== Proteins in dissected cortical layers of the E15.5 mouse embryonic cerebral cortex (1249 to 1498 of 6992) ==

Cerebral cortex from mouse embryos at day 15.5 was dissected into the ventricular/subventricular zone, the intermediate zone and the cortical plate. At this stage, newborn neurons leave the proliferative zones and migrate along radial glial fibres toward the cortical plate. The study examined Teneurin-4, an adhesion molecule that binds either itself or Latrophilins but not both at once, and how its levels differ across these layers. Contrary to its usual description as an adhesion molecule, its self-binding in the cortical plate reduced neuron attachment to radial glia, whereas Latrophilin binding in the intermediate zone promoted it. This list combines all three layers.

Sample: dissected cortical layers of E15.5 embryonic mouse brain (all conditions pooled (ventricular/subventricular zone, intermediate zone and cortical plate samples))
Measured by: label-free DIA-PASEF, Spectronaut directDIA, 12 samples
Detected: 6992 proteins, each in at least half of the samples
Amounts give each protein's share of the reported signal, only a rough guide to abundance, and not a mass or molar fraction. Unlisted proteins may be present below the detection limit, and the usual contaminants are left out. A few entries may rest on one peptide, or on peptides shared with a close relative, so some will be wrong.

Tom1l2 (TOM1-like protein 2): 0.013%; Glg1 (Golgi apparatus protein 1): 0.013%; Ogt (UDP-N-acetylglucosamine--peptide N-acetylglucosaminyltransferase 110 kDa subunit): 0.013%; Lsm2 (U6 snRNA-associated Sm-like protein LSm2): 0.013%; Ubxn1 (UBX domain-containing protein 1): 0.013%; Stambp (STAM-binding protein): 0.013%; Decr1 (2,4-dienoyl-CoA reductase [(3E)-enoyl-CoA-producing], mitochondrial): 0.013%; Nek7 (Serine/threonine-protein kinase Nek7): 0.013%; Igf2bp1 (Insulin-like growth factor 2 mRNA-binding protein 1): 0.013%.
Thrap3 (Thyroid hormone receptor-associated protein 3): 0.013%; Cdk2 (Cyclin-dependent kinase 2): 0.013%; Ttll12 (Tubulin--tyrosine ligase-like protein 12): 0.013%; Picalm (Phosphatidylinositol-binding clathrin assembly protein): 0.013%; Tmod2 (Tropomodulin-2): 0.013%; Rpa2 (Replication protein A 32 kDa subunit): 0.013%; Csnk2b (Casein kinase II subunit beta): 0.013%; Xpnpep3 (Xaa-Pro aminopeptidase 3): 0.013%; Vps26b (Vacuolar protein sorting-associated protein 26B): 0.013%.
Usp7 (Ubiquitin carboxyl-terminal hydrolase 7): 0.013%; Pgap1 (GPI inositol-deacylase): 0.012%; Fubp3 (Far upstream element (FUSE)-binding protein 3): 0.012%; Huwe1 (E3 ubiquitin-protein ligase HUWE1): 0.012%; Rnmt (mRNA cap guanine-N(7) methyltransferase): 0.012%; Srprb (Signal recognition particle receptor subunit beta): 0.012%; Arpc5l (Actin-related protein 2/3 complex subunit 5-like protein): 0.012%; Tmco1 (Calcium load-activated calcium channel): 0.012%; Rab5a (Ras-related protein Rab-5A): 0.012%.
Otud6b (Deubiquitinase OTUD6B): 0.012%; Robo2 (Roundabout homolog 2): 0.012%; Cdk1 (Cyclin-dependent kinase 1): 0.012%; Akt3 (RAC-gamma serine/threonine-protein kinase): 0.012%; Qdpr (Dihydropteridine reductase): 0.012%; Lrp1 (Prolow-density lipoprotein receptor-related protein 1): 0.012%; Nup98 (Nuclear pore complex protein Nup98-Nup96): 0.012%; Mien1 (Migration and invasion enhancer 1): 0.012%; Tmem33 (Transmembrane protein 33): 0.012%.
Abcf2 (ATP-binding cassette sub-family F member 2): 0.012%; Zc2hc1a (Zinc finger C2HC domain-containing protein 1A): 0.012%; Stx7 (Syntaxin-7): 0.012%; Pbdc1 (Protein PBDC1): 0.012%; Bri3bp (BRI3-binding protein): 0.012%; Glud1 (Glutamate dehydrogenase 1, mitochondrial): 0.012%; Ndufs2 (NADH dehydrogenase [ubiquinone] iron-sulfur protein 2, mitochondrial): 0.012%; Ppp1r7 (Protein phosphatase 1 regulatory subunit 7): 0.012%; Tm9sf2 (Transmembrane 9 superfamily member 2): 0.012%.
Ubn2 (Ubinuclein-2): 0.012%; Meis2 (Homeobox protein Meis2): 0.012%; Magoh (Protein mago nashi homolog): 0.012%; Epm2aip1 (EPM2A-interacting protein 1): 0.012%; Ehd1 (EH domain-containing protein 1): 0.012%; Dbnl (Drebrin-like protein): 0.012%; Cpsf7 (Cleavage and polyadenylation specificity factor subunit 7): 0.012%; Prpsap2 (Phosphoribosyl pyrophosphate synthase-associated protein 2): 0.012%; Srsf6 (Serine/arginine-rich splicing factor 6): 0.012%.
Sncb (Beta-synuclein): 0.012%; Acads (Short-chain specific acyl-CoA dehydrogenase, mitochondrial): 0.012%; Srek1 (Splicing regulatory glutamine/lysine-rich protein 1): 0.012%; Lin7a (Protein lin-7 homolog A): 0.012%; Ufc1 (Ubiquitin-fold modifier-conjugating enzyme 1): 0.012%; Chmp1a (Charged multivesicular body protein 1a): 0.012%; Smu1 (WD40 repeat-containing protein SMU1): 0.012%; Hacd3 (Very-long-chain (3R)-3-hydroxyacyl-CoA dehydratase 3): 0.012%; Nova1 (RNA-binding protein Nova-1): 0.012%.
Sec23ip (SEC23-interacting protein): 0.012%; Sri (Sorcin): 0.012%; Clint1 (Clathrin interactor 1): 0.012%; Luc7l (Putative RNA-binding protein Luc7-like 1): 0.012%; Add2 (Beta-adducin): 0.012%; Pacs1 (Phosphofurin acidic cluster sorting protein 1): 0.012%; Selenoi (Ethanolaminephosphotransferase 1): 0.012%; Acaca (Acetyl-CoA carboxylase 1): 0.012%; Itgb1 (Integrin beta-1): 0.012%.
Acaa1a (3-ketoacyl-CoA thiolase A, peroxisomal): 0.012%; Nampt (Nicotinamide phosphoribosyltransferase): 0.012%; Atad1 (Outer mitochondrial transmembrane helix translocase): 0.012%; Acp6 (Lysophosphatidic acid phosphatase type 6): 0.012%; Usp47 (Ubiquitin carboxyl-terminal hydrolase 47): 0.012%; Usp10 (Ubiquitin carboxyl-terminal hydrolase 10): 0.012%; Efhd2 (EF-hand domain-containing protein D2): 0.012%; Nolc1 (Nucleolar and coiled-body phosphoprotein 1): 0.012%; Top1 (DNA topoisomerase 1): 0.012%.
Apoo (MICOS complex subunit Mic26): 0.012%; Prxl2a (Peroxiredoxin-like 2A): 0.012%; Ctnnbl1 (Beta-catenin-like protein 1): 0.012%; Fkbp8 (Peptidyl-prolyl cis-trans isomerase FKBP8): 0.012%; Mogs (Mannosyl-oligosaccharide glucosidase): 0.012%; Arid4b (AT-rich interactive domain-containing protein 4B): 0.012%; Nop56 (Nucleolar protein 56): 0.012%; Dhrs1 (Dehydrogenase/reductase SDR family member 1): 0.012%; Rps27 (Small ribosomal subunit protein eS27): 0.012%.
Prpf31 (U4/U6 small nuclear ribonucleoprotein Prp31): 0.012%; Copg2 (Coatomer subunit gamma-2): 0.012%; Acaa2 (3-ketoacyl-CoA thiolase, mitochondrial): 0.012%; Rbm26 (RNA-binding protein 26): 0.012%; Arhgap1 (Rho GTPase-activating protein 1): 0.012%; Fads1 (Acyl-CoA (8-3)-desaturase): 0.012%; Numa1 (Nuclear mitotic apparatus protein 1): 0.012%; Nfasc (Neurofascin): 0.012%; Fxr1 (RNA-binding protein FXR1): 0.012%.
Chchd3 (MICOS complex subunit Mic19): 0.011%; Hdlbp (Vigilin): 0.011%; Chd3 (DNA helicase): 0.011%; Actl6a (Actin-like protein 6A): 0.011%; Rcn1 (Reticulocalbin-1): 0.011%; Usp39 (Ubiquitin carboxyl-terminal hydrolase 39): 0.011%; Ndufb8 (NADH dehydrogenase [ubiquinone] 1 beta subcomplex subunit 8, mitochondrial): 0.011%; Lars2 (Probable leucine--tRNA ligase, mitochondrial): 0.011%; Cplx1 (Complexin-1): 0.011%.
Mtap (S-methyl-5'-thioadenosine phosphorylase): 0.011%; Eif1a (Eukaryotic translation initiation factor 1A): 0.011%; Rab3a (Ras-related protein Rab-3A): 0.011%; Rps17 (Small ribosomal subunit protein eS17): 0.011%; Ndufa7 (NADH dehydrogenase [ubiquinone] 1 alpha subcomplex subunit 7): 0.011%; Atp1a1 (Sodium/potassium-transporting ATPase subunit alpha-1): 0.011%; Tmem43 (Transmembrane protein 43): 0.011%; Ndufv2 (NADH dehydrogenase [ubiquinone] flavoprotein 2, mitochondrial): 0.011%; Fam168b (Myelin-associated neurite-outgrowth inhibitor): 0.011%.
Pfdn4 (Prefoldin subunit 4): 0.011%; Atl1 (Atlastin-1): 0.011%; Map1lc3a (Microtubule-associated protein 1 light chain 3 alpha): 0.011%; Gmeb1 (Glucocorticoid modulatory element-binding protein 1): 0.011%; Gng5 (Guanine nucleotide-binding protein G(I)/G(S)/G(O) subunit gamma-5): 0.011%; Tmx2 (Thioredoxin-related transmembrane protein 2): 0.011%; Psph (Phosphoserine phosphatase): 0.011%; Rpa1 (Replication protein A 70 kDa DNA-binding subunit): 0.011%; Vps26a (Vacuolar protein sorting-associated protein 26A): 0.011%.
Selenoh (Selenoprotein H): 0.011%; Arhgef7 (Rho guanine nucleotide exchange factor 7): 0.011%; Rbfox2 (RNA binding protein fox-1 homolog 2): 0.011%; Necap1 (Adaptin ear-binding coat-associated protein 1): 0.011%; Ssr3 (Translocon-associated protein subunit gamma): 0.011%; Smc1a (Structural maintenance of chromosomes protein 1A): 0.011%; Cul1 (Cullin-1): 0.011%; Ndufa12 (NADH dehydrogenase [ubiquinone] 1 alpha subcomplex subunit 12): 0.011%; Ythdf2 (YTH domain-containing family protein 2): 0.011%.
Dhrs4 (Dehydrogenase/reductase SDR family member 4): 0.011%; Srrm1 (Serine/arginine repetitive matrix protein 1): 0.011%; Mesd (LRP chaperone MESD): 0.011%; Erp44 (Endoplasmic reticulum resident protein 44): 0.011%; Msi1 (RNA-binding protein Musashi homolog 1): 0.011%; Wbp11 (WW domain-binding protein 11): 0.011%; Ube2g1 (Ubiquitin-conjugating enzyme E2 G1): 0.011%; Ahcyl1 (S-adenosylhomocysteine hydrolase-like protein 1): 0.011%; Gm20521 (Predicted gene 20521): 0.011%.
Tdrd1 (Tudor domain-containing protein 1): 0.011%; Ythdf3 (YTH domain-containing family protein 3): 0.011%; Adnp (Activity-dependent neuroprotector homeobox protein): 0.011%; Akt2 (RAC-beta serine/threonine-protein kinase): 0.011%; Pqbp1 (Polyglutamine-binding protein 1): 0.011%; Cstf3 (Cleavage stimulation factor subunit 3): 0.011%; Lnpk (Endoplasmic reticulum junction formation protein lunapark): 0.011%; Snap25 (Synaptosomal-associated protein 25): 0.011%; Clpp (ATP-dependent Clp protease proteolytic subunit, mitochondrial): 0.011%.
Srrm2 (Serine/arginine repetitive matrix protein 2): 0.011%; Git1 (ARF GTPase-activating protein GIT1): 0.011%; Kif21a (Kinesin-like protein KIF21A): 0.011%; Baz1b (Tyrosine-protein kinase BAZ1B): 0.011%; Ndufa2 (NADH dehydrogenase [ubiquinone] 1 alpha subcomplex subunit 2): 0.011%; Baz1a (Bromodomain adjacent to zinc finger domain protein 1A): 0.011%, detected in 11 of 12; Nup133 (Nuclear pore complex protein Nup133): 0.011%; Tbr1 (T-box brain protein 1): 0.011%; Pdcd6ip (Programmed cell death 6-interacting protein): 0.011%.
Myo1b (Unconventional myosin-Ib): 0.011%; Cnot3 (CCR4-NOT transcription complex subunit 3): 0.011%; Aldh7a1 (Alpha-aminoadipic semialdehyde dehydrogenase): 0.011%; Denr (Density-regulated protein): 0.011%; Cherp (Calcium homeostasis endoplasmic reticulum protein): 0.011%; Papss1 (Bifunctional 3'-phosphoadenosine 5'-phosphosulfate synthase 1): 0.011%; Srsf5 (Serine/arginine-rich splicing factor 5): 0.011%; Ppp1r12a (Protein phosphatase 1 regulatory subunit 12A): 0.011%; Cnot1 (CCR4-NOT transcription complex subunit 1): 0.011%.
Ptpn11 (Tyrosine-protein phosphatase non-receptor type 11): 0.011%; Abcf1 (ATP-binding cassette sub-family F member 1): 0.011%; Tmx4 (Thioredoxin-related transmembrane protein 4): 0.011%; Atp6v0d1 (V-type proton ATPase subunit d 1): 0.011%; Swi5 (DNA repair protein SWI5 homolog): 0.011%; Epha4 (Ephrin type-A receptor 4): 0.011%; Gap43 (Neuromodulin): 0.011%; Sfxn3 (Sideroflexin-3): 0.011%; Emc1 (ER membrane protein complex subunit 1): 0.011%.
Hmgcl (Hydroxymethylglutaryl-CoA lyase, mitochondrial): 0.011%; Xpnpep1 (Xaa-Pro aminopeptidase 1): 0.011%; Gapvd1 (GTPase-activating protein and VPS9 domain-containing protein 1): 0.011%; Drg2 (Developmentally-regulated GTP-binding protein 2): 0.011%; Ykt6 (Synaptobrevin homolog YKT6): 0.011%; Snap47 (Synaptosomal-associated protein 47): 0.011%; Ccz1 (Vacuolar fusion protein CCZ1 homolog): 0.011%; Cdkn1b (Cyclin-dependent kinase inhibitor 1B): 0.011%; Camk2g (Calcium/calmodulin-dependent protein kinase type II subunit gamma): 0.01%.
Xrn2 (5'-3' exoribonuclease 2): 0.01%; Agk (Acylglycerol kinase, mitochondrial): 0.01%; Cbx5 (Chromobox protein homolog 5): 0.01%; Rnaseh2c (Ribonuclease H2 subunit C): 0.01%; Ktn1 (Kinectin): 0.01%; Actn1 (Alpha-actinin-1): 0.01%; Cul5 (Cullin-5): 0.01%; Sltm (SAFB-like transcription modulator): 0.01%; Ncs1 (Neuronal calcium sensor 1): 0.01%.
Inpp1 (Inositol polyphosphate 1-phosphatase): 0.01%; Lancl1 (Glutathione S-transferase LANCL1): 0.01%; Aarsd1 (Alanyl-tRNA editing protein Aarsd1): 0.01%; Rpl29 (Large ribosomal subunit protein eL29): 0.01%; Prrc2c (Protein PRRC2C): 0.01%; Brk1 (Protein BRICK1): 0.01%; Atp1a3 (Sodium/potassium-transporting ATPase subunit alpha-3): 0.01%; Gfus (GDP-L-fucose synthase): 0.01%; Pdxdc1 (Pyridoxal-dependent decarboxylase domain-containing protein 1): 0.01%.
Nudt10/Nudt11 (Diphosphoinositol polyphosphate phosphohydrolase 3-alpha): 0.01%; Dnajc8 (DnaJ homolog subfamily C member 8): 0.01%; Hspa1l (Heat shock 70 kDa protein 1-like): 0.01%; Anp32b (Acidic leucine-rich nuclear phosphoprotein 32 family member B): 0.01%; Sympk (Symplekin): 0.01%; Tln1 (Talin-1): 0.01%; Nup205 (Nucleoporin 205): 0.01%; Hpca (Neuron-specific calcium-binding protein hippocalcin): 0.01%; Xpo5 (Exportin-5): 0.01%.
Tomm70 (Mitochondrial import receptor subunit TOM70): 0.01%; Metap2 (Methionine aminopeptidase 2): 0.01%; Nucks1 (Nuclear ubiquitous casein and cyclin-dependent kinase substrate 1): 0.01%; Umps (Uridine 5'-monophosphate synthase): 0.01%; Fhl1 (Four and a half LIM domains protein 1): 0.01%; Nt5c3b (7-methylguanosine phosphate-specific 5'-nucleotidase): 0.01%; Maoa (Amine oxidase [flavin-containing] A): 0.01%; Srp68 (Signal recognition particle subunit SRP68): 0.01%; Fis1 (Mitochondrial fission 1 protein): 0.01%.
Ncln (BOS complex subunit NCLN): 0.01%; Srgap3 (SLIT-ROBO Rho GTPase-activating protein 3): 0.01%; Tubg1 (Tubulin gamma-1 chain): 0.01%; Ilkap (Integrin-linked kinase-associated serine/threonine phosphatase 2C): 0.01%; Pycr3 (Pyrroline-5-carboxylate reductase 3): 0.01%; Mtcl3 (Microtubule cross-linking factor 3): 0.01%; Ehd3 (EH domain-containing protein 3): 0.01%; Ctps1 (CTP synthase 1): 0.01%; Tpd52l2 (Tumor protein D54): 0.01%.
Vps29 (Vacuolar protein sorting-associated protein 29): 0.01%; Tnpo2 (Transportin-2): 0.01%; Timm9 (Mitochondrial import inner membrane translocase subunit Tim9): 0.01%; Ptk7 (Inactive tyrosine-protein kinase 7): 0.01%; Acin1 (Apoptotic chromatin condensation inducer in the nucleus): 0.01%; Nova2 (RNA-binding protein Nova-2): 0.01%; Cbfa2t2 (Protein CBFA2T2): 0.01%; Sec31a (Protein transport protein Sec31A): 0.01%; Atp1b1 (Sodium/potassium-transporting ATPase subunit beta-1): 0.01%.
Uso1 (General vesicular transport factor p115): 0.01%; Eif2b4 (Translation initiation factor eIF2B subunit delta): 0.01%; Cadps (Calcium-dependent secretion activator 1): 0.01%; RO60 (RNA-binding protein Ro60): 0.01%; Tiprl (TIP41-like protein): 0.01%; Rrm1 (Ribonucleoside-diphosphate reductase large subunit): 0.01%; Napg (Gamma-soluble NSF attachment protein): 0.01%.